Rattus norvegicus Ncf4 (Neutrophil cytosolic factor 4)

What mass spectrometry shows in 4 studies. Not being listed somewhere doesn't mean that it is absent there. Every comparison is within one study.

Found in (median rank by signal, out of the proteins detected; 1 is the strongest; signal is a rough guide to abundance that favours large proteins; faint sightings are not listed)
* NR8383 cells; #1000 of 6000 (1 study)

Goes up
* NHE6 knockout vs wild type [hippocampus of young (1.5-month-old) male rats]: 2.8-fold (n=7)
* NHE6 knockout vs wild type [hippocampus of 8.5-month-old male rats]: 2.1-fold (n=7)
* 3 h after oleic acid vs before treatment [lung tissue of rats]: 3.2-fold (n=3)
* 6 h after oleic acid vs before treatment [lung tissue of rats]: 3.3-fold (n=3)
* 24 h after oleic acid vs before treatment [lung tissue of rats]: 1.8-fold (n=3)

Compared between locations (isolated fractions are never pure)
* defect callus with scaffold vs contralateral bone, diabetic rats, 21 days [femoral bone tissue of rats]: 1.7-fold lower (n=4)